# nmoA – Nitronate monooxygenase, Pseudomonas aeruginosa

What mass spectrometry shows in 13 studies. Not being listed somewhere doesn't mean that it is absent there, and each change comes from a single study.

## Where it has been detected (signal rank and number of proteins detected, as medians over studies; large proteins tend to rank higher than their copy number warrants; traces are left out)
- cultured cells  #1000 of 2800 (11 studies, middle half 860 to 1300)
- cultured cells (Pseudomonas aeruginosa with Pseudomonas phage phiKZ)  #1600 of 3000 (2 studies, 1500 to 1700)
- cultured cells (Pseudomonas aeruginosa with Pseudomonas phage WCHPA-P1)  #1800 of 3400 (1 study)
- intracellular in epithelial cells (Pseudomonas aeruginosa with Homo sapiens)  #2900 of 4200 (1 study)

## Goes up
- Pseudomonas aeruginosa PAO1 cells | 10 µM D3 vs DMSO | 1.9x (n=4)